**mRNA-decapping enzyme-like protein (At1g08370) in Arabidopsis thaliana**

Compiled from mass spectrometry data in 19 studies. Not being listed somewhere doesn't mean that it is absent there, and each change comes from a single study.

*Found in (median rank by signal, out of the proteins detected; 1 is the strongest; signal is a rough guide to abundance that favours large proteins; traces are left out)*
  seed [#1100 of 7800 (1 study)]
  seedling [#2200 of 5800 (7 studies, 1400 to 3300)]
  leaf [#2200 of 4300 (1 study)]
  root [#2400 of 4800 (3 studies, 1700 to 3400)]
  whole plant [#2600 of 4900 (3 studies, 2300 to 3100)]
  shoot [#2600 of 4100 (2 studies, 2600 to 2700)]

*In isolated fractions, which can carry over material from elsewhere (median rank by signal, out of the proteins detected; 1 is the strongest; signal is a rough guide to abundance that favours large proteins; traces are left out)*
  seed, polysomes [#1200 of 5300 (1 study)]
  seed, monosomes [#1400 of 6300 (1 study)]

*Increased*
  pNHP1 line vs wild type — leaves of 28-day-old Arabidopsis thaliana plants — 6x (n=3)
  pNHP2 line vs wild type — leaves of 28-day-old Arabidopsis thaliana plants — 7.2x (n=3)
  Cvi-0 vs Col-0, imbibed seeds, polysomal fraction — seeds of Arabidopsis thaliana accession Cvi-0 vs seeds of Arabidopsis thaliana accession Col-0 — 3x (n=3)

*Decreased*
  imbibed (48 h) vs freshly harvested seeds, polysomal fraction — seeds of Arabidopsis thaliana accession Col-0 — 3x (n=3)
  carbon starvation vs control with carbon — Arabidopsis thaliana Col-0 plants — 1.6x (n=4)

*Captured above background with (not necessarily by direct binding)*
  PNET1-TurboID pull-down vs wild type — streptavidin pull-downs of biotinylated proteins from 4-day-old Arabidopsis thaliana seedlings — quantified only in PNET1-TurboID (n=2)

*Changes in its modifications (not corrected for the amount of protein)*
  K6 ubiquitination (K-ε-GG) (Q9SJF3): dexamethasone (10 µM, 6 h, VND7 induction) vs mock, in VND7-VP16-GR line — 10-day-old Arabidopsis thaliana seedlings — quantified only in VND7 DEX (n=4)